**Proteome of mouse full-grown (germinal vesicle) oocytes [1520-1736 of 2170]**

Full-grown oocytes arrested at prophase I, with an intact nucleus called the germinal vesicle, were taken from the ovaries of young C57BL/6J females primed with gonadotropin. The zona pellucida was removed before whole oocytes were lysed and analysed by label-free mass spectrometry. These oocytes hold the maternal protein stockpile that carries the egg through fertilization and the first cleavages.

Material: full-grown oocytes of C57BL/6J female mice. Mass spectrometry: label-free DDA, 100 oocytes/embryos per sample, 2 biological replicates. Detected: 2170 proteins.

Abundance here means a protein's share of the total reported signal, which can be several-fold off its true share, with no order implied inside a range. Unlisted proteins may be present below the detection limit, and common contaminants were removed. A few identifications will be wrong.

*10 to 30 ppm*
Gene name	Protein
Abcb6	ATP-binding cassette sub-family B member 6
Abce1	ATP-binding cassette sub-family E member 1
Acads	Short-chain specific acyl-CoA dehydrogenase, mitochondrial
Acat2	Acetyl-CoA acetyltransferase, cytosolic
Acot13	Acyl-coenzyme A thioesterase 13
Actbl2	Beta-actin-like protein 2
Actr1b	Beta-centractin
Add1	Alpha-adducin
Adprs	ADP-ribosylhydrolase ARH3
Ahcyl2	Putative adenosylhomocysteinase 3
Aldh16a1	Aldehyde dehydrogenase family 16 member A1
Alg13	UDP-N-acetylglucosamine transferase subunit ALG13
Alkbh5	RNA demethylase ALKBH5
Amacr	Alpha-methylacyl-CoA racemase
Ap2a1	AP-2 complex subunit alpha-1
Arhgef7	Rho guanine nucleotide exchange factor 7
Arl1	ADP-ribosylation factor-like protein 1
Arl2	ADP-ribosylation factor-like protein 2
Arl8a	ADP-ribosylation factor-like protein 8A
Armc1	Armadillo repeat-containing protein 1
Atg12	Ubiquitin-like protein ATG12
Atg3	Ubiquitin-like-conjugating enzyme ATG3
Atp5mf	ATP synthase F(0) complex subunit f, mitochondrial
Becn1	Beclin-1
Bet1	BET1 homolog
Bst2	Bone marrow stromal antigen 2
Cacybp	Calcyclin-binding protein
Cd36	Platelet glycoprotein 4
Cd81	CD81 antigen
Chek1	Serine/threonine-protein kinase Chk1
Chp1	Calcineurin B homologous protein 1
Cisd2	CDGSH iron-sulfur domain-containing protein 2
Cnot11	CCR4-NOT transcription complex subunit 11
Col6a6	Collagen alpha-6(VI) chain
Cops9	COP9 signalosome complex subunit 9
Coro1b	Coronin-1B
Cpsf2	Cleavage and polyadenylation specificity factor subunit 2
Crkl	Crk-like protein
Ctsb	Cathepsin B
Cuta	Protein CutA
Cyrib	CYFIP-related Rac1 interactor B
Dag1	Dystroglycan 1
Dbn1	Drebrin
Dhfr	Dihydrofolate reductase
Dkc1	H/ACA ribonucleoprotein complex subunit DKC1
Dnpep	Aspartyl aminopeptidase
Dpp3	Dipeptidyl peptidase 3
Eif2ak4	eIF-2-alpha kinase GCN2
Eif4a3	Eukaryotic initiation factor 4A-III
Elac2	Zinc phosphodiesterase ELAC protein 2
Enpp5	Ectonucleotide pyrophosphatase/phosphodiesterase family member 5
Epb41l5	Band 4.1-like protein 5
Erlin2	Erlin-2
Etfdh	Electron transfer flavoprotein-ubiquinone oxidoreductase, mitochondrial
Faah	Fatty-acid amide hydrolase 1
Fdps	Farnesyl pyrophosphate synthase
Fkbp8	Peptidyl-prolyl cis-trans isomerase FKBP8
Flii	Protein flightless-1 homolog
Gak	Cyclin-G-associated kinase
Get4	Golgi to ER traffic protein 4 homolog
Gnaq	Guanine nucleotide-binding protein G(q) subunit alpha
Haus8	HAUS augmin-like complex subunit 8
Hdgf	Hepatoma-derived growth factor
Hgs	Hepatocyte growth factor-regulated tyrosine kinase substrate
Hint2	Adenosine 5'-monophosphoramidase HINT2
Hmces	Abasic site processing protein HMCES
Iap	IgE-binding protein
Ift22	Intraflagellar transport protein 22 homolog
Kcmf1	E3 ubiquitin-protein ligase KCMF1
Khdc1c	KH homology domain-containing protein 1C
Lactb	Serine beta-lactamase-like protein LACTB, mitochondrial
Lamtor3	Ragulator complex protein LAMTOR3
Lbr	Delta(14)-sterol reductase LBR
Lrrc40	Leucine-rich repeat-containing protein 40
Luc7l2	Putative RNA-binding protein Luc7-like 2
Lzic	Protein LZIC
Magoh/Magohb	Protein mago nashi homolog
Map2k1	Dual specificity mitogen-activated protein kinase kinase 1
Marf1	Meiosis regulator and mRNA stability factor 1
Mcee	Methylmalonyl-CoA epimerase, mitochondrial
Mcfd2	Multiple coagulation factor deficiency protein 2 homolog
Mcm3	DNA replication licensing factor MCM3
Mcm5	DNA replication licensing factor MCM5
Med4	Mediator of RNA polymerase II transcription subunit 4
Mfn1	Mitofusin-1
Msra	Mitochondrial peptide methionine sulfoxide reductase
Msrb3	Methionine-R-sulfoxide reductase B3, mitochondrial
Myo1c	Unconventional myosin-Ic
Myocos	Myocilin opposite strand protein
Ndrg4	Protein NDRG4
Ndufa3	NADH dehydrogenase [ubiquinone] 1 alpha subcomplex subunit 3
Ndufa7	NADH dehydrogenase [ubiquinone] 1 alpha subcomplex subunit 7
Ndufa8	NADH dehydrogenase [ubiquinone] 1 alpha subcomplex subunit 8
Ndufaf7	Protein arginine methyltransferase NDUFAF7, mitochondrial
Ndufb4	NADH dehydrogenase [ubiquinone] 1 beta subcomplex subunit 4
Ndufv3	NADH dehydrogenase [ubiquinone] flavoprotein 3, mitochondrial
Ninj2	Ninjurin-2
Nme1	Nucleoside diphosphate kinase A
Nono	Non-POU domain-containing octamer-binding protein
Notch2	Neurogenic locus notch homolog protein 2
Nras	GTPase NRas
Nrn1l	Neuritin-like protein
Ntpcr	Cancer-related nucleoside-triphosphatase homolog
Nup107	Nuclear pore complex protein Nup107
Nup133	Nuclear pore complex protein Nup133
Nup214	Nuclear pore complex protein Nup214
Nup98	Nuclear pore complex protein Nup98-Nup96
Oga	Protein O-GlcNAcase
Ogfr	Opioid growth factor receptor
Ogt	UDP-N-acetylglucosamine--peptide N-acetylglucosaminyltransferase 110 kDa subunit
Pcbd2	Pterin-4-alpha-carbinolamine dehydratase 2
Pdcd2	Programmed cell death protein 2
Pdia5	Protein disulfide-isomerase A5
Pdlim7	PDZ and LIM domain protein 7
Pgm2	Phosphopentomutase
Phf5a	PHD finger-like domain-containing protein 5A
Pi4k2a	Phosphatidylinositol 4-kinase type 2-alpha
Pik3c3	Phosphatidylinositol 3-kinase catalytic subunit type 3
Pip4p1	Type 1 phosphatidylinositol 4,5-bisphosphate 4-phosphatase
Pla2g12a	Group XIIA secretory phospholipase A2
Plec	Plectin
Plk1	Serine/threonine-protein kinase PLK1
Polr2j	DNA-directed RNA polymerase II subunit RPB11
Ppil1	Peptidyl-prolyl cis-trans isomerase-like 1
Ppm1f	Protein phosphatase 1F
Ppp2r5c	Serine/threonine-protein phosphatase 2A 56 kDa regulatory subunit gamma isoform
Prodh	Proline dehydrogenase 1, mitochondrial
Prrc2a	Protein PRRC2A
Pstpip1	Proline-serine-threonine phosphatase-interacting protein 1
Pygb	Glycogen phosphorylase, brain form
Q8BGC1	UPF0489 protein C5orf22 homolog
Rab4b	Ras-related protein Rab-4B
Rabggtb	Geranylgeranyl transferase type-2 subunit beta
Ranbp2	E3 SUMO-protein ligase RanBP2
Ranbp9	Ran-binding protein 9
Rap2b	Ras-related protein Rap-2b
Rbms2	RNA-binding motif, single-stranded-interacting protein 2
Rfk	Riboflavin kinase
Rgs10	Regulator of G-protein signaling 10
Rock1	Rho-associated protein kinase 1
Rpap3	RNA polymerase II-associated protein 3
Rpl21	Large ribosomal subunit protein eL21
Rpl36a	Large ribosomal subunit protein eL42
Rrbp1	Ribosome-binding protein 1
Rrm1	Ribonucleoside-diphosphate reductase large subunit
RtcA	RNA 3'-terminal phosphate cyclase
Sall4	Sal-like protein 4
Scamp2	Secretory carrier-associated membrane protein 2
Serpinh1	Serpin H1
Ska3	SKA complex subunit 3
Slc30a3	Probable proton-coupled zinc antiporter SLC30A3
Smap2	Stromal membrane-associated protein 2
Smim8	Small integral membrane protein 8
Snrnp200	U5 small nuclear ribonucleoprotein 200 kDa helicase
Spcs1	Signal peptidase complex subunit 1
Srp14	Signal recognition particle 14 kDa protein
Srpk1	SRSF protein kinase 1
Srsf3	Serine/arginine-rich splicing factor 3
Ssna1	Microtubule nucleation factor SSNA1
Stam2	Signal transducing adapter molecule 2
Strip1	Striatin-interacting protein 1
Stx16	Syntaxin-16
Sumo1	Small ubiquitin-related modifier 1
Syne1	Nesprin-1
Tagln2	Transgelin-2
Tbc1d10a	TBC1 domain family member 10A
Tbcc	Tubulin-specific chaperone C
Tial1	Nucleolysin TIAR
Timm8a1/Timm8a2	Mitochondrial import inner membrane translocase subunit Tim8 A
Tjp2/Tjp3	Tight junction protein 2
Tln1	Talin-1
Tm9sf3	Transmembrane 9 superfamily member 3
Tm9sf4	Transmembrane 9 superfamily member 4
Tmem165	Putative divalent cation/proton antiporter TMEM165
Tmpo	Lamina-associated polypeptide 2, isoforms alpha/zeta
Tpr	Nucleoprotein TPR
Triap1	TP53-regulated inhibitor of apoptosis 1
Trip13	Pachytene checkpoint protein 2 homolog
Twf1	Twinfilin-1
Ubap2l	Ubiquitin-associated protein 2-like
Ube2a/Ube2b	Ubiquitin-conjugating enzyme E2 A
Usp19	Ubiquitin carboxyl-terminal hydrolase 19
Vcpkmt	Protein N-lysine methyltransferase METTL21D
Vipas39	Spermatogenesis-defective protein 39 homolog
Wdtc1	WD and tetratricopeptide repeats protein 1
Wnk1	Serine/threonine-protein kinase WNK1
Yap1	Transcriptional coactivator YAP1
Zfpl1	Zinc finger protein-like 1
Zpr1	Zinc finger protein ZPR1

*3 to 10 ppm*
Gene name	Protein name
Acd	Adrenocortical dysplasia protein
Ccdc134	Coiled-coil domain-containing protein 134
Dock7	Dedicator of cytokinesis protein 7
Dusp12	Dual specificity protein phosphatase 12
Ermp1	Endoplasmic reticulum metallopeptidase 1
Focad	Focadhesin
G3bp1	Ras GTPase-activating protein-binding protein 1
Hdhd5	Haloacid dehalogenase-like hydrolase domain-containing 5
Hnrnpm	Heterogeneous nuclear ribonucleoprotein M
Hsd3b1	3 beta-hydroxysteroid dehydrogenase/Delta 5-->4-isomerase type 1
Kpna3	Importin subunit alpha-4
Kyat3	Kynurenine--oxoglutarate transaminase 3
Magi1	Membrane-associated guanylate kinase, WW and PDZ domain-containing protein 1
Mink1	Misshapen-like kinase 1
Mob4	MOB-like protein phocein
Pex6	Peroxisomal ATPase PEX6
Pitpnb	Phosphatidylinositol transfer protein beta isoform
Ppip5k2	Inositol hexakisphosphate and diphosphoinositol-pentakisphosphate kinase 2
Ppp6r1	Serine/threonine-protein phosphatase 6 regulatory subunit 1
Psmd10	26S proteasome non-ATPase regulatory subunit 10
Sbds	Ribosome maturation protein SBDS
Tacc1	Transforming acidic coiled-coil-containing protein 1
Tenm4	Teneurin-4
Tex2	Testis-expressed protein 2
Tsfm	Elongation factor Ts, mitochondrial
Tsr2	Pre-rRNA-processing protein TSR2 homolog
Use1	Vesicle transport protein USE1
Xpo5	Exportin-5